# Cer 20:0;O2/24:0

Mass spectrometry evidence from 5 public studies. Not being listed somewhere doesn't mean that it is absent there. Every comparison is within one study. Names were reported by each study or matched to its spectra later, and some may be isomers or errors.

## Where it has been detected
• bone (Homo sapiens): 1 study
• RCC4 cells (Homo sapiens): 1 study
• eye (Mus musculus): 1 study
• lung (Mus musculus): 1 study
• bone marrow-derived macrophages (Mus musculus): 1 study

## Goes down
• bone marrow-derived macrophages from mice; LPS plus IFNγ vs untreated: 1.7× (n=4)